Title: Proteins in the most buoyant vesicle-enriched gradient fraction from Phytophthora infestans mycelium (1 to 278 of 6120)

Intracellular vesicles were isolated from ground Phytophthora infestans mycelium. The cleared extract was concentrated on a cushion and then floated up a bottom-loaded iodixanol gradient, so membranes separate from free protein by buoyancy. The strain expresses two secreted effectors fused to fluorescent proteins, and these mark the low-density fractions. This second fraction from the top is the lightest of the vesicle-containing fractions.

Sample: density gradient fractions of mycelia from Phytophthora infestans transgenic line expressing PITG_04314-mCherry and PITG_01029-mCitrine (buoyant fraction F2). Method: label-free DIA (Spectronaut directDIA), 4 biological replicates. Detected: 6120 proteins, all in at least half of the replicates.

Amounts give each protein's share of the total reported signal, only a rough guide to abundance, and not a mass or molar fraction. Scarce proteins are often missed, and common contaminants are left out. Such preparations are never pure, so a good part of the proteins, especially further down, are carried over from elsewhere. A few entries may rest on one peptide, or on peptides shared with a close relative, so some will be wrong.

1. PITG_04640 translation elongation factor 1-alpha, putative [transcript=PITG_04640-t26_1]	5.3%
2. PITG_18316 phospholipid hydroperoxide glutathione peroxidase, putative [transcript=PITG_18316-t26_1]	3.9%
3. PITG_17921 P-type ATPase (P-ATPase) Superfamily [transcript=PITG_17921-t26_1]	3.9%
4. PITG_04868 ADP/ATP translocase, putative [transcript=PITG_04868-t26_1]	2.5%
5. PITG_06595 ATP synthase subunit beta, putative [transcript=PITG_06595-t26_1]	1.7%
6. PITG_01940 triosephosphate isomerase/glyceraldehyde-3-phosphate dehydrogenase, putative [transcript=PITG_01940-t26_1]	1.6%
7. PITG_13396 conserved hypothetical protein [transcript=PITG_13396-t26_1]	1.4%
8. PITG_15117 actin-like protein [transcript=PITG_15117-t26_1]	1.3%
9. PITG_00527 luminal-binding protein 3 precursor [transcript=PITG_00527-t26_1]	1.3%
10. PITG_16661 phosphate carrier protein, putative [transcript=PITG_16661-t26_1]	1.3%
11. PITG_21378 protein disulfide-isomerase, putative [transcript=PITG_21378-t26_1]	1%
12. PITG_11046 creatine kinase B-type [transcript=PITG_11046-t26_1]	0.95%
13. PITG_11244 heat shock 70 kDa protein [transcript=PITG_11244-t26_1]	0.91%
14. PITG_08744 long-chain-fatty-acid-CoA ligase [transcript=PITG_08744-t26_1]	0.91%
15. PITG_18414 phosphoglucomutase [transcript=PITG_18414-t26_1]	0.79%
16. PITG_07400 2,3-bisphosphoglycerate-dependent phosphoglycerate mutase [transcript=PITG_07400-t26_1]	0.73%
17. PITG_05615 pyrophosphate-energized vacuolar membrane proton pump, putative [transcript=PITG_05615-t26_1]	0.72%
18. PITG_07340 conserved hypothetical protein [transcript=PITG_07340-t26_1]	0.68%
19. PITG_02586 conserved hypothetical protein [transcript=PITG_02586-t26_1]	0.68%
20. PITG_00910 EF-1 guanine nucleotide exchange domain-containing protein, putative [transcript=PITG_00910-t26_1]	0.66%
21. PITG_09547 conserved hypothetical protein [transcript=PITG_09547-t26_1]	0.65%
22. PITG_02785 fructose-bisphosphate aldolase [transcript=PITG_02785-t26_1]	0.61%
23. PITG_00074 conserved hypothetical protein [transcript=PITG_00074-t26_1]	0.57%
24. PITG_06021 glucokinase, putative [transcript=PITG_06021-t26_1]	0.57%
25. PITG_15358 calreticulin precursor [transcript=PITG_15358-t26_1]	0.54%
26. PITG_15526 ATP synthase subunit O, putative [transcript=PITG_15526-t26_1]	0.53%
27. PITG_14850 40S ribosomal protein S7 [transcript=PITG_14850-t26_1]	0.52%
28. PITG_20901 voltage-dependent anion-selective channel protein, putative [transcript=PITG_20901-t26_1]	0.49%
29. PITG_10032 6-phosphogluconate dehydrogenase [transcript=PITG_10032-t26_1]	0.49%
30. PITG_00203 mitochondrial-processing peptidase subunit beta [transcript=PITG_00203-t26_1]	0.47%
31. PITG_03698 enolase [transcript=PITG_03698-t26_1]	0.46%
32. PITG_08959 40S ribosomal protein S3-3 [transcript=PITG_08959-t26_1]	0.46%
33. PITG_10974 elongation factor 1-gamma, putative [transcript=PITG_10974-t26_1]	0.44%
34. PITG_00462 pseudouridylate synthase, putative [transcript=PITG_00462-t26_1]	0.44%, detected in 3 of 4
35. PITG_04726 mitochondrial-processing peptidase subunit alpha, putative [transcript=PITG_04726-t26_1]	0.43%
36. PITG_11913 heat shock cognate 70 kDa protein [transcript=PITG_11913-t26_1]	0.4%
37. PITG_00219 glucan 1,3-beta-glucosidase, putative [transcript=PITG_00219-t26_1]	0.39%
38. PITG_18720 ATP-citrate synthase [transcript=PITG_18720-t26_1]	0.36%
39. PITG_08304 cGMP-dependent protein kinase, putative [transcript=PITG_08304-t26_1]	0.34%
40. PITG_06415 heat shock protein 90 [transcript=PITG_06415-t26_1]	0.34%
41. PITG_15786 heat shock 70 kDa protein, mitochondrial precursor [transcript=PITG_15786-t26_1]	0.33%
42. PITG_04611 protein kinase [transcript=PITG_04611-t26_1]	0.33%
43. PITG_07173 40S ribosomal protein S15 [transcript=PITG_07173-t26_1]	0.33%
44. PITG_13312 40S ribosomal protein S25, putative [transcript=PITG_13312-t26_1]	0.32%
45. PITG_10972 thioredoxin-like protein [transcript=PITG_10972-t26_1]	0.32%
46. PITG_09798 glucan 1,3-beta-glucosidase, putative [transcript=PITG_09798-t26_1]	0.32%
47. PITG_10941 elongation factor 2 [transcript=PITG_10941-t26_1]	0.31%
48. PITG_06693 trifunctional enzyme subunit alpha, putative [transcript=PITG_06693-t26_1]	0.31%
49. PITG_00827 prohibitin [transcript=PITG_00827-t26_1]	0.31%
50. PITG_02786 fructose-bisphosphate aldolase [transcript=PITG_02786-t26_1]	0.3%
51. PITG_03221 40S ribosomal protein S18 [transcript=PITG_03221-t26_1]	0.3%
52. PITG_09345 40S ribosomal protein S5-2 [transcript=PITG_09345-t26_1]	0.28%
53. PITG_07308 rRNA 2'-O-methyltransferase fibrillarin, putative [transcript=PITG_07308-t26_1]	0.28%
54. PITG_17716 voltage-dependent anion-selective channel protein, putative [transcript=PITG_17716-t26_1]	0.27%
55. PITG_15045 trans-2-enoyl-CoA reductase, putative [transcript=PITG_15045-t26_1]	0.26%
56. PITG_10193 ubiquitin, putative [transcript=PITG_10193-t26_1]	0.25%
57. PITG_06719 glycerol-3-phosphate dehydrogenase, mitochondrial precursor [transcript=PITG_06719-t26_1]	0.25%
58. PITG_11474 conserved hypothetical protein [transcript=PITG_11474-t26_1]	0.25%
59. PITG_09404 myosin-like protein [transcript=PITG_09404-t26_1]	0.24%
60. PITG_09512 prohibitin-2 [transcript=PITG_09512-t26_1]	0.24%
61. PITG_02039 EF-1 guanine nucleotide exchange domain-containing protein, putative [transcript=PITG_02039-t26_1]	0.24%
62. PITG_13116 triosephosphate isomerase [transcript=PITG_13116-t26_1]	0.23%
63. PITG_02362 P-type ATPase (P-ATPase) Superfamily [transcript=PITG_02362-t26_1]	0.23%
64. PITG_00443 40S ribosomal protein S6 [transcript=PITG_00443-t26_1]	0.23%
65. PITG_13301 H - or Na -translocating F-type, V-type and A-type ATPase (F-ATPase) Superfamily [transcript=PITG_13301-t26_1]	0.23%
66. PITG_13500 40S ribosomal protein S4 [transcript=PITG_13500-t26_1]	0.22%
67. PITG_14936 ATP synthase subunit gamma, putative [transcript=PITG_14936-t26_1]	0.22%
68. PITG_19017 14-3-3 protein epsilon [transcript=PITG_19017-t26_1]	0.22%
69. PITG_15492 peroxiredoxin-2 [transcript=PITG_15492-t26_1]	0.21%
70. PITG_12745 40S ribosomal protein S17, putative [transcript=PITG_12745-t26_1]	0.21%
71. PITG_10210 phosphoenolpyruvate carboxykinase [transcript=PITG_10210-t26_1]	0.21%
72. PITG_03724 pyruvate, phosphate dikinase, putative [transcript=PITG_03724-t26_1]	0.21%
73. PITG_07792 ATP synthase subunit delta', putative [transcript=PITG_07792-t26_1]	0.21%
74. PITG_03762 60S ribosomal protein L38, putative [transcript=PITG_03762-t26_1]	0.2%
75. PITG_19999 40S ribosomal protein S14 [transcript=PITG_19999-t26_1]	0.2%
76. PITG_18420 protein kinase, putative [transcript=PITG_18420-t26_1]	0.2%
77. PITG_19161 pyruvate dehydrogenase E1 component subunit beta [transcript=PITG_19161-t26_1]	0.2%
78. PITG_11689 putative GPI-anchored serine-rich hypothetical protein [transcript=PITG_11689-t26_1]	0.19%
79. PITG_01535 myosin-like protein [transcript=PITG_01535-t26_1]	0.19%
80. PITG_13713 MICAL-like protein [transcript=PITG_13713-t26_1]	0.19%
81. PITG_01208 trifunctional enzyme subunit beta, mitochondrial precursor [transcript=PITG_01208-t26_1]	0.19%
82. PITG_08761 nucleoside diphosphate kinase B [transcript=PITG_08761-t26_1]	0.19%
83. PITG_09526 transcription factor BTF3-like protein [transcript=PITG_09526-t26_1]	0.18%
84. PITG_09282 calcium-transporting ATPase 1, endoplasmic reticulum-type, putative [transcript=PITG_09282-t26_1]	0.18%
85. PITG_13575 ATP-binding Cassette (ABC) Superfamily [transcript=PITG_13575-t26_1]	0.18%
86. PITG_00693 plasma membrane H+-ATPase, putative [transcript=PITG_00693-t26_1]	0.18%
87. PITG_20775 adenylate kinase, putative [transcript=PITG_20775-t26_1]	0.18%
88. PITG_03333 conserved hypothetical protein [transcript=PITG_03333-t26_1]	0.17%
89. PITG_09402 phosphoglycerate kinase [transcript=PITG_09402-t26_1]	0.17%
90. PITG_06995 60S ribosomal protein L4 [transcript=PITG_06995-t26_1]	0.17%
91. PITG_06771 40S ribosomal protein S24, putative [transcript=PITG_06771-t26_1]	0.17%
92. PITG_06118 V-type proton ATPase subunit B, putative [transcript=PITG_06118-t26_1]	0.17%
93. PITG_01477 myosin-like protein [transcript=PITG_01477-t26_1]	0.16%
94. PITG_15359 dihydrolipoyl dehydrogenase 1, mitochondrial precursor [transcript=PITG_15359-t26_1]	0.16%
95. PITG_11592 serine protease family S15, putative [transcript=PITG_11592-t26_1]	0.16%
96. PITG_00997 conserved hypothetical protein [transcript=PITG_00997-t26_1]	0.16%
97. PITG_03178 60S ribosomal protein L9 [transcript=PITG_03178-t26_1]	0.16%
98. PITG_01862 glucose-6-phosphate isomerase [transcript=PITG_01862-t26_1]	0.15%
99. PITG_01043 3-phosphoinositide-dependent protein kinase, putative [transcript=PITG_01043-t26_1]	0.15%
100. PITG_01072 5-methlytetrahydropteroyltriglutamate- homocysteine methyltransferease [transcript=PITG_01072-t26_1]	0.15%
101. PITG_19121 60S ribosomal protein L10 [transcript=PITG_19121-t26_1]	0.15%
102. PITG_11966 chaperonin CPN60-1, mitochondrial precursor [transcript=PITG_11966-t26_1]	0.15%
103. PITG_07300 60S ribosomal protein L35 [transcript=PITG_07300-t26_1]	0.15%
104. PITG_18718 GTP-binding nuclear protein spi1 [transcript=PITG_18718-t26_1]	0.15%
105. PITG_15723 60S ribosomal protein L14, putative [transcript=PITG_15723-t26_1]	0.15%
106. PITG_03277 pyruvate dehydrogenase E1 component subunit alpha [transcript=PITG_03277-t26_1]	0.15%
107. PITG_15771 hsp70-like protein [transcript=PITG_15771-t26_1]	0.15%
108. PITG_06450 myosin-like protein [transcript=PITG_06450-t26_1]	0.14%
109. PITG_14173 endo-1,3(4)-beta-glucanase, putative [transcript=PITG_14173-t26_1]	0.14%
110. PITG_02282 acyl-CoA dehydrogenase, putative [transcript=PITG_02282-t26_1]	0.14%
111. PITG_14175 conserved hypothetical protein [transcript=PITG_14175-t26_1]	0.14%
112. PITG_18776 cytochrome c1, mitochondrial precursor [transcript=PITG_18776-t26_1]	0.14%
113. PITG_17512 calcium/calmodulin-dependent protein kinase, putative [transcript=PITG_17512-t26_1]	0.14%
114. PITG_02694 60S ribosomal protein L23a [transcript=PITG_02694-t26_1]	0.14%
115. PITG_08809 60S ribosomal protein L12, putative [transcript=PITG_08809-t26_1]	0.14%
116. PITG_17033 Annexin (Annexin) Family [transcript=PITG_17033-t26_1]	0.14%
117. PITG_04522 peptidyl-prolyl cis-trans isomerase [transcript=PITG_04522-t26_1]	0.14%
118. PITG_05636 transaldolase [transcript=PITG_05636-t26_1]	0.14%
119. PITG_12119 ATPase family AAA domain-containing protein 3A [transcript=PITG_12119-t26_1]	0.13%
120. PITG_03335 callose synthase, putative [transcript=PITG_03335-t26_1]	0.13%
121. PITG_03353 60S ribosomal protein L17-2 [transcript=PITG_03353-t26_1]	0.13%
122. PITG_14362 vacuolar proton translocating ATPase A subunit, putative [transcript=PITG_14362-t26_1]	0.13%
123. PITG_02092 electron transfer flavoprotein-ubiquinone oxidoreductase, putative [transcript=PITG_02092-t26_1]	0.13%
124. PITG_19557 putative dolichyl-diphosphooligosaccharide-protein glycosyltransferase 48kD subunit [transcript=PITG_19557-t26_1]	0.13%
125. PITG_19282 conserved hypothetical protein [transcript=PITG_19282-t26_1]	0.13%
126. PITG_02256 aspartate aminotransferase, mitochondrial precursor [transcript=PITG_02256-t26_1]	0.13%
127. PITG_00461 Mitochondrial Carrier (MC) Family [transcript=PITG_00461-t26_1]	0.13%
128. PITG_10863 60S ribosomal protein L32-1 [transcript=PITG_10863-t26_1]	0.13%
129. PITG_00471 pyridoxal biosynthesis lyase pdxS [transcript=PITG_00471-t26_1]	0.13%
130. PITG_03936 ras protein let-60 [transcript=PITG_03936-t26_1]	0.13%
131. PITG_11766 40S ribosomal protein S3a [transcript=PITG_11766-t26_1]	0.13%
132. PITG_09563 40S ribosomal protein S9-1 [transcript=PITG_09563-t26_1]	0.13%
133. PITG_01087 cell division protease ftsH [transcript=PITG_01087-t26_1]	0.13%
134. PITG_20188 60S ribosomal protein L5 [transcript=PITG_20188-t26_1]	0.13%
135. PITG_03873 rab GDP dissociation inhibitor alpha [transcript=PITG_03873-t26_1]	0.13%
136. PITG_18314 mitochondrial 2-oxoglutarate/malate carrier protein, putative [transcript=PITG_18314-t26_1]	0.13%
137. PITG_13003 glucose transporter, putative [transcript=PITG_13003-t26_1]	0.12%
138. PITG_16736 adenylosuccinate synthetase [transcript=PITG_16736-t26_1]	0.12%
139. PITG_19871 cell division control protein 48 [transcript=PITG_19871-t26_1]	0.12%
140. PITG_15553 inorganic pyrophosphatase, putative [transcript=PITG_15553-t26_1]	0.12%
141. PITG_10147 cell division protease ftsH [transcript=PITG_10147-t26_1]	0.12%
142. PITG_01139 conserved hypothetical protein [transcript=PITG_01139-t26_1]	0.12%
143. PITG_18048 aconitate hydratase, mitochondrial precursor [transcript=PITG_18048-t26_1]	0.12%
144. PITG_01943 60S ribosomal protein L23 [transcript=PITG_01943-t26_1]	0.12%
145. PITG_18298 coproporphyrinogen III oxidase [transcript=PITG_18298-t26_1]	0.12%
146. PITG_08591 actin-depolymerizing factor, putative [transcript=PITG_08591-t26_1]	0.12%
147. PITG_09400 pyruvate kinase [transcript=PITG_09400-t26_1]	0.12%
148. PITG_21010 eukaryotic translation initiation factor 3 subunit, putative [transcript=PITG_21010-t26_1]	0.12%
149. PITG_06325 conserved hypothetical protein [transcript=PITG_06325-t26_1]	0.12%
150. PITG_04078 Rab5 family GTPase, putative [transcript=PITG_04078-t26_1]	0.11%
151. PITG_08445 cystathionine gamma-lyase [transcript=PITG_08445-t26_1]	0.11%
152. PITG_05534 nucleolar protein Nop56 [transcript=PITG_05534-t26_1]	0.11%
153. PITG_12108 conserved hypothetical protein [transcript=PITG_12108-t26_1]	0.11%
154. PITG_11205 Rab2 family GTPase, putative [transcript=PITG_11205-t26_1]	0.11%
155. PITG_02515 LETM1 and EF-hand domain-containing protein 1, putative [transcript=PITG_02515-t26_1]	0.11%
156. PITG_03392 Rab1 family GTPase (PiYpt1) [transcript=PITG_03392-t26_1]	0.11%
157. PITG_09769 hypothetical protein [transcript=PITG_09769-t26_1]	0.11%
158. PITG_15735 protein kinase, putative [transcript=PITG_15735-t26_1]	0.11%
159. PITG_20193 Rab5 family GTPase, putative [transcript=PITG_20193-t26_1]	0.11%
160. PITG_11767 phosphoacetylglucosamine mutase, putative [transcript=PITG_11767-t26_1]	0.11%
161. PITG_13005 solute carrier family 2, facilitated glucose transporter, putative [transcript=PITG_13005-t26_1]	0.11%
162. PITG_20102 conserved hypothetical protein [transcript=PITG_20102-t26_1]	0.11%
163. PITG_10031 lysosomal alpha-mannosidase, putative [transcript=PITG_10031-t26_1]	0.11%
164. PITG_16005 methylmalonate-semialdehyde dehydrogenase, mitochondrial precursor [transcript=PITG_16005-t26_1]	0.11%
165. PITG_01752 transketolase [transcript=PITG_01752-t26_1]	0.11%
166. PITG_06203 conserved hypothetical protein [transcript=PITG_06203-t26_1]	0.11%
167. PITG_10971 protein kinase, putative [transcript=PITG_10971-t26_1]	0.11%
168. PITG_07328 manganese superoxide dismutase [transcript=PITG_07328-t26_1]	0.11%
169. PITG_18053 dolichyl-diphosphooligosaccharide-protein glycosyltransferase subunit [transcript=PITG_18053-t26_1]	0.11%
170. PITG_01945 conserved hypothetical protein [transcript=PITG_01945-t26_1]	0.1%
171. PITG_10887 40S ribosomal protein S11 [transcript=PITG_10887-t26_1]	0.1%
172. PITG_07056 isocitrate dehydrogenase, mitochondrial precursor [transcript=PITG_07056-t26_1]	0.1%
173. PITG_13448 formate dehydrogenase [transcript=PITG_13448-t26_1]	0.1%
174. PITG_02802 stomatin-like protein [transcript=PITG_02802-t26_1]	0.1%
175. PITG_17261 60S acidic ribosomal protein P0 [transcript=PITG_17261-t26_1]	0.1%
176. PITG_09596 nucleoside diphosphate kinase B [transcript=PITG_09596-t26_1]	0.1%
177. PITG_00183 dynamin-2 [transcript=PITG_00183-t26_1]	0.1%
178. PITG_18354 succinate dehydrogenase flavoprotein subunit, mitochondrial precursor [transcript=PITG_18354-t26_1]	0.1%
179. PITG_01791 protein disulfide-isomerase, putative [transcript=PITG_01791-t26_1]	0.1%
180. PITG_21398 DEAD/DEAH box RNA helicase, putative [transcript=PITG_21398-t26_1]	0.1%
181. PITG_10198 adenosylhomocysteinase [transcript=PITG_10198-t26_1]	0.1%
182. PITG_21187 myoferlin-like protein [transcript=PITG_21187-t26_1]	0.099%
183. PITG_11036 NADH dehydrogenase [transcript=PITG_11036-t26_1]	0.099%
184. PITG_10942 conserved hypothetical protein [transcript=PITG_10942-t26_1]	0.098%
185. PITG_02854 aspartate-semialdehyde dehydrogenase, putative [transcript=PITG_02854-t26_1]	0.098%
186. PITG_02856 DEAD/DEAH box RNA helicase, putative [transcript=PITG_02856-t26_1]	0.097%
187. PITG_06799 ribosomal protein L27 [transcript=PITG_06799-t26_1]	0.094%
188. PITG_02305 conserved hypothetical protein [transcript=PITG_02305-t26_1]	0.094%
189. PITG_03294 60S ribosomal protein L6, putative [transcript=PITG_03294-t26_1]	0.092%
190. PITG_18052 60S ribosomal protein L3 [transcript=PITG_18052-t26_1]	0.091%
191. PITG_02533 conserved hypothetical protein [transcript=PITG_02533-t26_1]	0.091%
192. PITG_15568 conserved hypothetical protein [transcript=PITG_15568-t26_1]	0.089%
193. PITG_01248 polyadenylate-binding protein 1-B [transcript=PITG_01248-t26_1]	0.089%
194. PITG_11099 60S ribosomal protein L18-2 [transcript=PITG_11099-t26_1]	0.089%
195. PITG_19178 13 kDa ribonucleoprotein-associated protein [transcript=PITG_19178-t26_1]	0.089%
196. PITG_13122 ATP-binding Cassette (ABC) Superfamily [transcript=PITG_13122-t26_1]	0.089%
197. PITG_11069 villin-like protein [transcript=PITG_11069-t26_1]	0.088%
198. PITG_10146 40S ribosomal protein S2 [transcript=PITG_10146-t26_1]	0.088%
199. PITG_07269 60S ribosomal protein L7 [transcript=PITG_07269-t26_1]	0.088%
200. PITG_18067 RAC family serine/threonine-protein kinase [transcript=PITG_18067-t26_1]	0.088%
201. PITG_09817 ribose-phosphate pyrophosphokinase [transcript=PITG_09817-t26_1]	0.087%
202. PITG_14935 Mitochondrial Carrier (MC) Family [transcript=PITG_14935-t26_1]	0.087%
203. PITG_20397 conserved hypothetical protein [transcript=PITG_20397-t26_1]	0.087%
204. PITG_13614 malate dehydrogenase, mitochondrial precursor [transcript=PITG_13614-t26_1]	0.087%
205. PITG_10028 serine palmitoyltransferase, putative [transcript=PITG_10028-t26_1]	0.086%
206. PITG_13809 Rab18 family GTPase, putative [transcript=PITG_13809-t26_1]	0.086%
207. PITG_03694 disulfide-isomerase, putative [transcript=PITG_03694-t26_1]	0.086%
208. PITG_20139 Resistance-Nodulation-Cell Division (RND) Superfamily [transcript=PITG_20139-t26_1]	0.085%
209. PITG_03651 phospholipase D, Pi-PXPH-PLD [transcript=PITG_03651-t26_1]	0.085%
210. PITG_00702 conserved hypothetical protein [transcript=PITG_00702-t26_1]	0.085%
211. PITG_07985 myosin-like protein [transcript=PITG_07985-t26_1]	0.083%
212. PITG_22406 conserved hypothetical protein [transcript=PITG_22406-t26_1]	0.083%
213. PITG_05498 heat shock protein 90, putative [transcript=PITG_05498-t26_1]	0.083%
214. PITG_02532 Ca2 :Cation Antiporter (CaCA) Family [transcript=PITG_02532-t26_1]	0.083%
215. PITG_09367 sterol 3-beta-glucosyltransferase, putative [transcript=PITG_09367-t26_1]	0.082%
216. PITG_02925 ketol-acid reductoisomerase [transcript=PITG_02925-t26_1]	0.082%
217. PITG_04470 Argonaute1 (AGO1) [transcript=PITG_04470-t26_1]	0.082%
218. PITG_00089 GTP-binding protein SAR1 [transcript=PITG_00089-t26_1]	0.081%
219. PITG_03032 conserved hypothetical protein [transcript=PITG_03032-t26_1]	0.081%
220. PITG_04906 glutaredoxin [transcript=PITG_04906-t26_1]	0.08%
221. PITG_06889 peptidase, putative [transcript=PITG_06889-t26_1]	0.079%
222. PITG_15504 thioredoxin peroxidase, putative [transcript=PITG_15504-t26_1]	0.079%
223. PITG_12990 glutathione transferase, theta class [transcript=PITG_12990-t26_1]	0.079%
224. PITG_20264 40S ribosomal protein S13 [transcript=PITG_20264-t26_1]	0.078%
225. PITG_08599 thimet oligopeptidase [transcript=PITG_08599-t26_1]	0.078%
226. PITG_02053 40S ribosomal protein S8-2 [transcript=PITG_02053-t26_1]	0.078%
227. PITG_01700 inositol-3-phosphate synthase, putative [transcript=PITG_01700-t26_1]	0.078%
228. PITG_08002 glucosylceramidase, putative [transcript=PITG_08002-t26_1]	0.077%
229. PITG_09793 small cysteine rich protein SCR108 [transcript=PITG_09793-t26_1]	0.077%
230. PITG_12947 40S ribosomal protein S23, putative [transcript=PITG_12947-t26_1]	0.077%
231. PITG_08702 conserved hypothetical protein [transcript=PITG_08702-t26_1]	0.077%
232. PITG_13370 conserved hypothetical protein [transcript=PITG_13370-t26_1]	0.076%
233. PITG_15476 malate dehydrogenase [transcript=PITG_15476-t26_1]	0.076%
234. PITG_03067 adenylate kinase [transcript=PITG_03067-t26_1]	0.076%
235. PITG_17406 enoyl-CoA hydratase, mitochondrial precursor [transcript=PITG_17406-t26_1]	0.076%
236. PITG_08425 endothelin-converting enzyme 1, metalloprotease family M13, putative [transcript=PITG_08425-t26_1]	0.075%
237. PITG_10455 conserved hypothetical protein [transcript=PITG_10455-t26_1]	0.075%
238. PITG_03473 callose synthase, putative [transcript=PITG_03473-t26_1]	0.075%
239. PITG_07455 P-type ATPase (P-ATPase) Superfamily [transcript=PITG_07455-t26_1]	0.075%
240. PITG_02968 choline dehydrogenase, putative [transcript=PITG_02968-t26_1]	0.075%
241. PITG_16198 60S ribosomal protein L18a [transcript=PITG_16198-t26_1]	0.074%
242. PITG_14913 40S ribosomal protein S16 [transcript=PITG_14913-t26_1]	0.074%
243. PITG_00804 T-complex protein 1 subunit delta [transcript=PITG_00804-t26_1]	0.074%
244. PITG_05840 cytochrome b-c1 complex subunit Rieske, putative [transcript=PITG_05840-t26_1]	0.073%
245. PITG_03424 GTPase, putative [transcript=PITG_03424-t26_1]	0.073%
246. PITG_03477 60S ribosomal protein L7a-2 [transcript=PITG_03477-t26_1]	0.073%
247. PITG_10922 fatty acid synthase subunit alpha, putative [transcript=PITG_10922-t26_1]	0.072%
248. PITG_19008 nascent polypeptide-associated complex subunit alpha-like protein, putative [transcript=PITG_19008-t26_1]	0.072%
249. PITG_04125 glycosyl transferase, putative [transcript=PITG_04125-t26_1]	0.072%
250. PITG_06815 NADH dehydrogenase flavoprotein 1, mitochondrial precursor [transcript=PITG_06815-t26_1]	0.072%
251. PITG_03550 histone H2B [transcript=PITG_03550-t26_1]	0.072%
252. PITG_15846 conserved hypothetical protein [transcript=PITG_15846-t26_1]	0.071%
253. PITG_12682 cytochrome c [transcript=PITG_12682-t26_1]	0.071%
254. PITG_15892 calcium/calmodulin dependent protein kinase, putative [transcript=PITG_15892-t26_1]	0.071%
255. PITG_03098 carbamoyl-phosphate synthase [transcript=PITG_03098-t26_1]	0.071%
256. PITG_17007 cellulose synthase catalytic subunit [transcript=PITG_17007-t26_1]	0.071%
257. PITG_04843 60S ribosomal protein L13, putative [transcript=PITG_04843-t26_1]	0.071%
258. PITG_06579 conserved hypothetical protein [transcript=PITG_06579-t26_1]	0.069%
259. PITG_00921 phospholipase D, Pi-PLD-like-1 [transcript=PITG_00921-t26_1]	0.069%
260. PITG_03712 elongation factor 3, putative [transcript=PITG_03712-t26_1]	0.069%
261. PITG_00397 eukaryotic translation initiation factor 3 subunit C, putative [transcript=PITG_00397-t26_1]	0.068%
262. PITG_09431 40S ribosomal protein S19-3 [transcript=PITG_09431-t26_1]	0.068%
263. PITG_02022 clathrin heavy chain [transcript=PITG_02022-t26_1]	0.068%
264. PITG_00127 estradiol 17-beta-dehydrogenase, putative [transcript=PITG_00127-t26_1]	0.068%
265. PITG_14696 serine hydroxymethyltransferase 1, mitochondrial precursor [transcript=PITG_14696-t26_1]	0.067%
266. PITG_08600 vesicle-fusing ATPase, putative [transcript=PITG_08600-t26_1]	0.067%
267. PITG_13737 protoplast secreted protein 2 precursor [transcript=PITG_13737-t26_1]	0.067%
268. PITG_11047 T-complex protein 1 subunit eta [transcript=PITG_11047-t26_1]	0.067%
269. PITG_18025 fatty acid synthase subunit alpha, putative [transcript=PITG_18025-t26_1]	0.067%
270. PITG_01498 ATP-binding cassette sub-family F member 2 [transcript=PITG_01498-t26_1]	0.066%
271. PITG_20562 RAC family serine/threonine-protein kinase [transcript=PITG_20562-t26_1]	0.066%
272. PITG_02277 cyclopropane-fatty-acyl-phospholipid synthase [transcript=PITG_02277-t26_1]	0.066%
273. PITG_18706 acetyl-CoA carboxylase, putative [transcript=PITG_18706-t26_1]	0.065%
274. PITG_11603 peptidyl-prolyl cis-trans isomerase CYP19-4 precursor [transcript=PITG_11603-t26_1]	0.065%
275. PITG_17747 H - or Na -translocating F-type, V-type and A-type ATPase (F-ATPase) Superfamily [transcript=PITG_17747-t26_1]	0.064%
276. PITG_08111 oxidoreductase htatip2-like protein [transcript=PITG_08111-t26_1]	0.064%
277. PITG_08001 glucosylceramidase, putative [transcript=PITG_08001-t26_1]	0.064%
278. PITG_14727 callose synthase, putative [transcript=PITG_14727-t26_1]	0.064%

Membrane proteins from several compartments are prominent: a P-type ATPase, the mitochondrial ADP/ATP translocase, phosphate carrier and ATP synthase, and the ER chaperones BiP, protein disulfide-isomerase and calreticulin. The fraction therefore holds a mixture of organelle membranes as well as secretory vesicles. Glucan 1,3-beta-glucosidases, candidate secreted cargo, are also present among the more abundant proteins.